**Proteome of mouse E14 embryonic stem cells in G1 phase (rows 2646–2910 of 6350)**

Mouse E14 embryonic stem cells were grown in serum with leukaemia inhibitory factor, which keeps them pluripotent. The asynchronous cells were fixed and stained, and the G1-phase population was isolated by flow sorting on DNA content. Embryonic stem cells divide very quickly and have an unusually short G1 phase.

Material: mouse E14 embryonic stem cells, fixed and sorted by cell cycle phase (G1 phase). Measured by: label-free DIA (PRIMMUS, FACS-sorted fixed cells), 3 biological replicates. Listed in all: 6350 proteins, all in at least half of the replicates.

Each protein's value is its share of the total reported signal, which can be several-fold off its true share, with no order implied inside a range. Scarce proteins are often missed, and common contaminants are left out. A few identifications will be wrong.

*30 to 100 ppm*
  Aacs
  Abcb7
  Abracl
  Add3
  Ado
  Adpgk
  Afg3l1
  Agpat2
  Ahdc1
  Ak6
  Aldh7a1
  Alg13
  Ampd2
  Anapc4
  Anapc5
  Arfgap2
  Arhgef18
  Arl2
  Atg16l1
  Atl3
  Atp5if1
  Atp6v0d1
  Baz1a
  Bcas3
  Bdh1
  Blvrb
  Bod1l
  Bola1
  Brk1
  Capg
  Cc2d1a
  Cd2ap
  Cdc16
  Cdc27
  Cdc42ep4
  Cdk5
  Cenpa
  Cers5
  Chd8
  Ciao2b
  Cnot4
  Cnot8
  Cog3
  Col5a2
  Cops7b
  Cpt2
  Crbn
  Cryz
  Csnk1e
  Csrp1
  Ctdnep1
  Ctu2
  Cwf19l1
  Dcaf7
  Dhrs4
  Dvl2
  Dync1li2
  Eefsec
  Eif2d
  Emb
  Enoph1
  Eps15
  Erbin
  Eri1
  Etnk1
  Exosc4
  Exosc6
  Fam162a
  Fam32a
  Fbxo6
  Fcf1
  Firrm
  Fis1
  Fundc2
  Fzd7
  Gak
  Gatd1
  Gfer
  Gga1
  Gja1
  Gnai3
  Gpatch4
  Gss
  Gtf3c1
  Haus4
  Hebp1
  Hectd1
  Hltf
  Hmg20a
  Hmox2
  Hspa1b/Hspa1a
  Hspg2
  Idi1
  Ifrd1
  Ift22
  Ina
  Ints11
  Ints12
  Ints2
  Isg20l2
  Ist1
  Itga3
  Itga5
  Jmjd6
  Jpt1
  Kdm2b
  Khdc3
  Kin
  Klhl22
  Kri1
  L3mbtl2
  Llgl2
  Lnpk
  Lrch4
  Lrp2
  Lss
  Ltn1
  Lypla2
  Map1a
  Map2k3
  Mcm3ap
  Med16
  Memo1
  Mettl1
  Mia3
  Mical1
  Micos13
  Mlh1
  Mphosph6
  Mpi
  Mrpl2
  Mrpl32
  Mrps11
  Mrps9
  Msantd2
  Msi2
  Mt-Cyb
  Mta1
  Mtif2
  Mtx2
  Myo1e
  Ncbp3
  Nck1
  Ndufa5
  Nelfcd
  Nes
  Nfrkb
  Nfyc
  Nkap
  Noct
  Nsd2
  Nsmce1
  Nsmce3
  Nsun5
  Nubpl
  Ogfod3
  Orc4
  Osgep
  Pakap
  Papss2
  Pbrm1
  Pcnt
  Pcyt1a
  Pdlim5
  Pdlim7
  Pdpk1
  Peak1
  Pecr
  Pgrmc2
  Phf2
  Phf6
  Plekhf1
  Plod3
  Pnpla6
  Poglut1
  Polr1f
  Polrmt
  Ppa2
  Ppcs
  Pphln1
  Ppp2r5a
  Ppp2r5e
  Ppp3ca
  Ppp4r1
  Ptcd2
  Ptgis
  Ptpn1
  Pus1
  Pus10
  Pxn
  Q80WR5 (UPF0688 protein C1orf174 homolog)
  Qtrt1
  Rab27a
  Rad1
  Rad54l
  Rala
  Rbis
  Rcn3
  Rcor1
  Reep6
  Riok3
  Rnaseh2b
  Rpf1
  Rwdd4
  Rxrb
  Rybp
  Saal1
  Sacm1l
  Safb2
  Sall1
  Scarb2
  Scfd1
  Sdhaf4
  Sec24a
  Serpinb6
  Setd3
  Sh3gl2
  Sltm
  Smarcd2
  Snupn
  Snx18
  Snx6
  Spin1
  Sptlc1
  Srek1
  Stam2
  Strbp
  Strip1
  Stx12
  Tamm41
  Tbl2
  Tcf3
  Tfb1m
  Timm8b
  Timm9
  Tipin
  Tmed5
  Tmem126a
  Tmem87a
  Tmod3
  Tox4
  Tsnax
  Ttc39b
  Ube2e3
  Ube2z
  Ugdh
  Unc119b
  Uri1
  Use1
  Usp28
  Usp36
  Usp47
  Usp8
  Utp11
  Vac14
  Vps72
  Washc5
  Wdr48
  Wtap
  Xpo7
  Yars2
  Yrdc
  Zmiz2
  Znf219
  Znf462